# dapB (4-hydroxy-tetrahydrodipicolinate reductase), Vibrio parahaemolyticus [NZ_MQUE01000014.1_prot_WP_015296233.1_60]

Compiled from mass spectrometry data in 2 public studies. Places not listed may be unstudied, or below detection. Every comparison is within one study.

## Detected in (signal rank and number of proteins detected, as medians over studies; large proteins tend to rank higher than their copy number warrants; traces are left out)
- cultured cells: #350 of 2200 (1 study)
- biofilm: #370 of 1600 (1 study)

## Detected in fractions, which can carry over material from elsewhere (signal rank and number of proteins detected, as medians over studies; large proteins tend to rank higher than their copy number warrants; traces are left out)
- cultured cells, culture medium: #300 of 1200 (1 study)